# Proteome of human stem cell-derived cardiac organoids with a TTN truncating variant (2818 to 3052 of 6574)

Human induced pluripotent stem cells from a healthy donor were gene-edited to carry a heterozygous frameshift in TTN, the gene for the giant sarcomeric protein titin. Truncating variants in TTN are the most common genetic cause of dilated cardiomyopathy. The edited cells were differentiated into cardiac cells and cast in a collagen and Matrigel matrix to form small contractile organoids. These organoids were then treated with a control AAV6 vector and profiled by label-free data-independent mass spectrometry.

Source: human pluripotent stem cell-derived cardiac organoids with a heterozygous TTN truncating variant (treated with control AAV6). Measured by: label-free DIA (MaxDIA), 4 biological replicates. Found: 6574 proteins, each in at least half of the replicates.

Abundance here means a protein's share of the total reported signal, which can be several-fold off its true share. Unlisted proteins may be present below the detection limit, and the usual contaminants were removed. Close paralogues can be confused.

2818. SWI/SNF-related matrix-associated actin-dependent regulator of chromatin subfamily B member 1 (SMARCB1); 24 ppm
2819. Protein phosphatase methylesterase 1 (PPME1); 24 ppm
2820. Retinol dehydrogenase 13 (RDH13); 24 ppm
2821. Ribosome biogenesis protein WDR12 (WDR12); 24 ppm
2822. Protein C10 (C12orf57); 24 ppm
2823. NLR family member X1 (NLRX1); 24 ppm
2824. Methionine-R-sulfoxide reductase B3 (MSRB3); 24 ppm
2825. Protein-L-isoaspartate O-methyltransferase domain-containing protein 1 (PCMTD1); 24 ppm
2826. Large ribosomal subunit protein mL65 (MRPS30); 24 ppm
2827. DNA-directed RNA polymerases I, II, and III subunit RPABC1 (POLR2E); 24 ppm
2828. RNA guanine-N7 methyltransferase activating subunit (RAMAC/RAMACL); 24 ppm
2829. NADH-ubiquinone oxidoreductase chain 5 (MT-ND5); 24 ppm
2830. RELT-like protein 1 (RELL1); 24 ppm
2831. Pre-mRNA-processing factor 17 (CDC40); 24 ppm
2832. CDK5 regulatory subunit-associated protein 3 (CDK5RAP3); 24 ppm
2833. Signal peptide peptidase-like 2A (SPPL2A); 24 ppm
2834. Dephospho-CoA kinase domain-containing protein (DCAKD); 24 ppm
2835. DCC-interacting protein 13-alpha (APPL1); 24 ppm
2836. Serine protease 23 (PRSS23); 24 ppm
2837. Syntaxin-binding protein 2 (STXBP2); 24 ppm
2838. Small ribosomal subunit protein bS21m (MRPS21); 24 ppm
2839. GTP-binding protein 10 (GTPBP10); 24 ppm
2840. DNA polymerase alpha catalytic subunit (POLA1); 24 ppm
2841. RNA-binding protein 12B (RBM12B); 24 ppm
2842. Aminomethyltransferase, mitochondrial (AMT); 24 ppm
2843. Prostaglandin F2 receptor negative regulator (PTGFRN); 24 ppm
2844. Kinesin light chain 4 (KLC4); 24 ppm
2845. Sorting nexin-1 (SNX1); 24 ppm
2846. Copper transport protein ATOX1 (ATOX1); 24 ppm
2847. Mediator of RNA polymerase II transcription subunit 6 (MED6); 24 ppm
2848. Retinol dehydrogenase 11 (RDH11); 24 ppm
2849. Chloride intracellular channel protein 5 (CLIC5); 24 ppm
2850. Adenylate cyclase type 6 (ADCY6); 24 ppm
2851. Ras-related protein Rab-13 (RAB13); 24 ppm
2852. Monofunctional C1-tetrahydrofolate synthase, mitochondrial (MTHFD1L); 24 ppm
2853. Adenylosuccinate synthetase isozyme 2 (ADSS2); 24 ppm
2854. Cap-specific mRNA (nucleoside-2'-O-)-methyltransferase 1 (CMTR1); 24 ppm
2855. Bromodomain adjacent to zinc finger domain protein 2B (BAZ2B); 24 ppm, found in 3 of 4
2856. Chromosome alignment-maintaining phosphoprotein 1 (CHAMP1); 24 ppm
2857. Nucleoside diphosphate kinase, mitochondrial (NME4); 24 ppm
2858. AP-1 complex subunit gamma-1 (AP1G1); 24 ppm
2859. Protein lin-28 homolog A (LIN28A); 24 ppm
2860. Ubiquitin-conjugating enzyme E2 Q1 (UBE2Q1); 24 ppm
2861. Ubiquitin carboxyl-terminal hydrolase 10 (USP10); 24 ppm
2862. G protein-regulated inducer of neurite outgrowth 3 (GPRIN3); 24 ppm
2863. Mitochondrial chaperone BCS1 (BCS1L); 24 ppm
2864. Dolichyl-diphosphooligosaccharide--protein glycosyltransferase subunit MAGT1 (MAGT1); 24 ppm
2865. Ubiquitin-like-conjugating enzyme ATG3 (ATG3); 24 ppm
2866. SWI/SNF-related matrix-associated actin-dependent regulator of chromatin subfamily D member 3 (SMARCD3); 24 ppm
2867. La-related protein 4B (LARP4B); 24 ppm
2868. Proteolipid protein 2 (PLP2); 24 ppm
2869. Mitochondrial inner membrane protein OXA1L (OXA1L); 24 ppm
2870. UPF0598 protein C8orf82 (C8orf82); 23 ppm
2871. Tubulin-specific chaperone C (TBCC); 23 ppm
2872. 5-oxoprolinase (OPLAH); 23 ppm
2873. Exocyst complex component 7 (EXOC7); 23 ppm
2874. Tripartite motif-containing protein 72 (TRIM72); 23 ppm
2875. Histone-lysine N-methyltransferase SMYD3 (SMYD3); 23 ppm
2876. Transducin beta-like protein 2 (TBL2); 23 ppm
2877. Oligoribonuclease, mitochondrial (REXO2); 23 ppm
2878. Dermatopontin (DPT); 23 ppm
2879. Nuclear pore complex protein Nup160 (NUP160); 23 ppm
2880. Fructosamine-3-kinase (FN3K); 23 ppm
2881. Glucose 1,6-bisphosphate synthase (PGM2L1); 23 ppm
2882. GDP-L-fucose synthase (GFUS); 23 ppm
2883. Ankyrin repeat and LEM domain-containing protein 2 (ANKLE2); 23 ppm
2884. Small ribosomal subunit protein mS40 (MRPS18B); 23 ppm
2885. Synaptojanin-1 (SYNJ1); 23 ppm
2886. 2-iminobutanoate/2-iminopropanoate deaminase (RIDA); 23 ppm
2887. Unconventional prefoldin RPB5 interactor 1 (URI1); 23 ppm
2888. Rho GTPase-activating protein 42 (ARHGAP42); 23 ppm
2889. TBC1 domain family member 15 (TBC1D15); 23 ppm
2890. Opioid growth factor receptor (OGFR); 23 ppm
2891. RAD50-interacting protein 1 (RINT1); 23 ppm
2892. G-rich sequence factor 1 (GRSF1); 23 ppm
2893. ARF GTPase-activating protein GIT2 (GIT2); 23 ppm
2894. DNA mismatch repair protein Msh6 (MSH6); 23 ppm
2895. Luc7-like protein 3 (LUC7L3); 23 ppm
2896. Zinc finger RNA-binding protein (ZFR); 23 ppm
2897. Ribosomal protein eL22-like (RPL22L1); 23 ppm
2898. Exportin-T (XPOT); 23 ppm
2899. Mitochondrial peptide methionine sulfoxide reductase (MSRA); 23 ppm
2900. Splicing factor 3B subunit 5 (SF3B5); 23 ppm
2901. Pyrroline-5-carboxylate reductase 3 (PYCR3); 23 ppm
2902. DNA fragmentation factor subunit alpha (DFFA); 23 ppm
2903. D-beta-hydroxybutyrate dehydrogenase, mitochondrial (BDH1); 23 ppm
2904. Ribosomal protein eL42-like (RPL36AL); 23 ppm
2905. Prostaglandin reductase 3 (PTGR3); 23 ppm
2906. Probable arginine--tRNA ligase, mitochondrial (RARS2); 23 ppm
2907. Growth hormone-inducible transmembrane protein (GHITM); 23 ppm
2908. Retinoid-inducible serine carboxypeptidase (SCPEP1); 23 ppm
2909. Large ribosomal subunit protein bL9m (MRPL9); 23 ppm
2910. Transmembrane emp24 domain-containing protein 4 (TMED4); 23 ppm
2911. ATP-dependent clpX-like chaperone, mitochondrial (CLPX); 23 ppm
2912. Golgi integral membrane protein 4 (GOLIM4); 23 ppm
2913. THUMP domain-containing protein 1 (THUMPD1); 23 ppm
2914. Serine/threonine-protein kinase LMTK2 (LMTK2); 23 ppm
2915. WD repeat-containing protein 5 (WDR5); 23 ppm
2916. Protein PAXX (PAXX); 23 ppm
2917. Developmentally-regulated GTP-binding protein 2 (DRG2); 23 ppm
2918. NADPH--cytochrome P450 reductase (POR); 23 ppm
2919. Plakophilin-3 (PKP3); 23 ppm
2920. NAD kinase 2, mitochondrial (NADK2); 23 ppm
2921. Ubiquitin carboxyl-terminal hydrolase 47 (USP47); 22 ppm
2922. TSC22 domain family protein 2 (TSC22D2); 22 ppm
2923. Eukaryotic translation initiation factor 1 (EIF1); 22 ppm
2924. Autophagy protein 5 (ATG5); 22 ppm
2925. Zinc finger CCHC domain-containing protein 3 (ZCCHC3); 22 ppm
2926. Signal recognition particle receptor subunit beta (SRPRB); 22 ppm
2927. Sorting nexin-9 (SNX9); 22 ppm
2928. Endonuclease G, mitochondrial (ENDOG); 22 ppm
2929. Protein transport protein Sec24D (SEC24D); 22 ppm
2930. Protocadherin-7 (PCDH7); 22 ppm
2931. Armadillo repeat-containing X-linked protein 2 (ARMCX2); 22 ppm
2932. Tyrosine-protein kinase Fer (FER); 22 ppm
2933. Trafficking protein particle complex subunit 11 (TRAPPC11); 22 ppm
2934. 3-beta-hydroxysteroid-Delta(8),Delta(7)-isomerase (EBP); 22 ppm
2935. Methionine-R-sulfoxide reductase B2, mitochondrial (MSRB2); 22 ppm
2936. Zinc phosphodiesterase ELAC protein 2 (ELAC2); 22 ppm
2937. Ubiquitin domain-containing protein UBFD1 (UBFD1); 22 ppm
2938. CDP-diacylglycerol--inositol 3-phosphatidyltransferase (CDIPT); 22 ppm
2939. Rho GTPase-activating protein 35 (ARHGAP35); 22 ppm
2940. Plastin-1 (PLS1); 22 ppm
2941. Integrin beta-1-binding protein 2 (ITGB1BP2); 22 ppm
2942. Golgi-associated PDZ and coiled-coil motif-containing protein (GOPC); 22 ppm
2943. Protocadherin Fat 4 (FAT4); 22 ppm
2944. Large ribosomal subunit protein mL66 (MRPS18A); 22 ppm
2945. Leucine zipper putative tumor suppressor 2 (LZTS2); 22 ppm
2946. Cell adhesion molecule 1 (CADM1); 22 ppm
2947. Stromal cell-derived factor 2 (SDF2); 22 ppm
2948. Conserved oligomeric Golgi complex subunit 6 (COG6); 22 ppm
2949. THO complex subunit 5 (THOC5); 22 ppm
2950. Cytochrome c oxidase assembly protein COX14 (COX14); 22 ppm
2951. ADP-ribosylation factor GTPase-activating protein 2 (ARFGAP2); 22 ppm
2952. Cytochrome c oxidase assembly factor 7 (COA7); 22 ppm
2953. UDP-glucose:glycoprotein glucosyltransferase 2 (UGGT2); 22 ppm
2954. Serine/threonine-protein kinase MRCK gamma (CDC42BPG); 22 ppm
2955. Guanine nucleotide-binding protein subunit beta-4 (GNB4); 22 ppm
2956. [Pyruvate dehydrogenase (acetyl-transferring)] kinase isozyme 2, mitochondrial (PDK2); 22 ppm
2957. Serine/threonine-protein kinase 24 (STK24); 22 ppm
2958. Tumor protein p53-inducible protein 11 (TP53I11); 22 ppm
2959. RNA-binding protein 7 (RBM7); 22 ppm
2960. Phosphatidylinositol 4,5-bisphosphate 3-kinase catalytic subunit alpha isoform (PIK3CA); 22 ppm
2961. Acylphosphatase-2 (ACYP2); 22 ppm
2962. E3 ubiquitin-protein ligase RNF14 (RNF14); 22 ppm
2963. Corrinoid adenosyltransferase MMAB (MMAB); 22 ppm
2964. PWWP domain-containing DNA repair factor 3B (PWWP3B); 22 ppm
2965. Enoyl-CoA hydratase domain-containing protein 3, mitochondrial (ECHDC3); 22 ppm
2966. 2',5'-phosphodiesterase 12 (PDE12); 22 ppm
2967. Histone acetyltransferase KAT7 (KAT7); 22 ppm
2968. CDGSH iron-sulfur domain-containing protein 2 (CISD2); 22 ppm
2969. Neuropilin-1 (NRP1); 22 ppm
2970. Tyrosine--tRNA ligase, mitochondrial (YARS2); 22 ppm
2971. YLP motif-containing protein 1 (YLPM1); 22 ppm
2972. Protein DEK (DEK); 22 ppm
2973. Coiled-coil domain-containing protein 90B, mitochondrial (CCDC90B); 22 ppm
2974. Exosome complex component MTR3 (EXOSC6); 22 ppm
2975. pre-rRNA 2'-O-ribose RNA methyltransferase FTSJ3 (FTSJ3); 22 ppm
2976. Endoplasmic reticulum metallopeptidase 1 (ERMP1); 22 ppm
2977. Nucleoplasmin-3 (NPM3); 22 ppm
2978. Holocytochrome c-type synthase (HCCS); 22 ppm
2979. HLA class I histocompatibility antigen, C alpha chain (HLA-C); 22 ppm
2980. E3 ubiquitin-protein ligase UBR1 (UBR1); 22 ppm
2981. Arginase-1 (ARG1); 22 ppm
2982. Sulfide:quinone oxidoreductase, mitochondrial (SQOR); 22 ppm
2983. 72 kDa type IV collagenase (MMP2); 22 ppm
2984. LIM and cysteine-rich domains protein 1 (LMCD1); 22 ppm
2985. Eukaryotic translation initiation factor 4 gamma 3 (EIF4G3); 22 ppm
2986. Leucine--tRNA ligase, mitochondrial (LARS2); 22 ppm
2987. Metastasis-associated protein MTA1 (MTA1); 22 ppm
2988. Striatin-4 (STRN4); 22 ppm
2989. Abl interactor 1 (ABI1); 22 ppm
2990. Insulin-like growth factor-binding protein 7 (IGFBP7); 22 ppm
2991. Activity-dependent neuroprotector homeobox protein (ADNP); 22 ppm
2992. Heme-binding protein 2 (HEBP2); 22 ppm
2993. Tubulin gamma-1 chain (TUBG1/TUBG2); 21 ppm
2994. Complement C3 (C3); 21 ppm
2995. E3 ubiquitin-protein ligase MARCHF5 (MARCHF5); 21 ppm
2996. 2-oxoisovalerate dehydrogenase subunit beta, mitochondrial (BCKDHB); 21 ppm
2997. Syntaxin-12 (STX12); 21 ppm
2998. Transcription factor p65 (RELA); 21 ppm
2999. Cytochrome c oxidase assembly factor 1 homolog (COA1); 21 ppm
3000. E3 ubiquitin-protein ligase listerin (LTN1); 21 ppm
3001. Nuclear cap-binding protein subunit 2 (NCBP2); 21 ppm
3002. Extended synaptotagmin-1 (ESYT1); 21 ppm
3003. Galactocerebrosidase (GALC); 21 ppm
3004. Metaxin-1 (MTX1); 21 ppm
3005. FAS-associated factor 1 (FAF1); 21 ppm
3006. Ribosomal RNA processing protein 1 homolog A (RRP1); 21 ppm
3007. Long-chain fatty acid transport protein 3 (SLC27A3); 21 ppm
3008. Alanyl-tRNA editing protein Aarsd1 (AARSD1); 21 ppm
3009. Rabenosyn-5 (RBSN); 21 ppm
3010. TNF receptor-associated factor 6 (TRAF6); 21 ppm
3011. ER membrane protein complex subunit 5 (MMGT1); 21 ppm
3012. Pumilio homolog 1 (PUM1); 21 ppm
3013. Probable cytosolic iron-sulfur protein assembly protein CIAO1 (CIAO1); 21 ppm
3014. Retinoic acid receptor RXR-beta (RXRB/RXRA); 21 ppm
3015. EKC/KEOPS complex subunit TP53RK (TP53RK); 21 ppm
3016. Cip1-interacting zinc finger protein (CIZ1); 21 ppm
3017. Tensin-3 (TNS3); 21 ppm
3018. Methylglutaconyl-CoA hydratase, mitochondrial (AUH); 21 ppm
3019. RNA-binding protein 28 (RBM28); 21 ppm
3020. Serine/threonine-protein kinase mTOR (MTOR); 21 ppm
3021. Multivesicular body subunit 12A (MVB12A); 21 ppm
3022. Coiled-coil and C2 domain-containing protein 1A (CC2D1A); 21 ppm
3023. AP-3 complex subunit delta-1 (AP3D1); 21 ppm
3024. Protein phosphatase inhibitor 2 (PPP1R2/PPP1R2B); 21 ppm
3025. Transcription elongation factor SPT4 (SUPT4H1); 21 ppm
3026. Ester hydrolase C11orf54 (C11orf54); 21 ppm
3027. Endophilin-B2 (SH3GLB2); 21 ppm
3028. Coatomer subunit gamma-2 (COPG2); 21 ppm
3029. Proto-oncogene tyrosine-protein kinase Src (SRC); 21 ppm
3030. Huntingtin-interacting protein 1 (HIP1); 21 ppm
3031. Dual E2 ubiquitin-conjugating enzyme/E3 ubiquitin-protein ligase BIRC6 (BIRC6); 21 ppm
3032. NAD(P)H oxidoreductase RTN4IP1, mitochondrial (RTN4IP1); 21 ppm
3033. Transcriptional repressor p66-alpha (GATAD2A); 21 ppm
3034. Sphingosine-1-phosphate lyase 1 (SGPL1); 21 ppm
3035. Large ribosomal subunit protein eL37 (RPL37); 21 ppm
3036. ATP-dependent RNA helicase DDX50 (DDX50); 21 ppm
3037. Superkiller complex protein 2 (SKIC2); 21 ppm
3038. Interferon-induced, double-stranded RNA-activated protein kinase (EIF2AK2); 21 ppm
3039. Leucine-rich repeat flightless-interacting protein 2 (LRRFIP2); 21 ppm
3040. Cysteine--tRNA ligase, cytoplasmic (CARS1); 21 ppm
3041. H/ACA ribonucleoprotein complex subunit 3 (NOP10); 21 ppm
3042. Nuclear receptor coactivator 5 (NCOA5); 21 ppm
3043. Probable ATP-dependent RNA helicase DDX41 (DDX41); 21 ppm
3044. PHD finger protein 6 (PHF6); 21 ppm
3045. Large ribosomal subunit protein bL17m (MRPL17); 21 ppm
3046. EF-hand domain-containing protein D1 (EFHD1); 21 ppm
3047. Pleiotropic regulator 1 (PLRG1); 21 ppm
3048. GTPase KRas (KRAS); 21 ppm
3049. AT-rich interactive domain-containing protein 3A (ARID3A); 21 ppm
3050. Sigma non-opioid intracellular receptor 1 (SIGMAR1); 21 ppm
3051. NADH-ubiquinone oxidoreductase chain 4 (MT-ND4); 21 ppm
3052. Peptidyl-prolyl cis-trans isomerase-like 4 (PPIL4); 21 ppm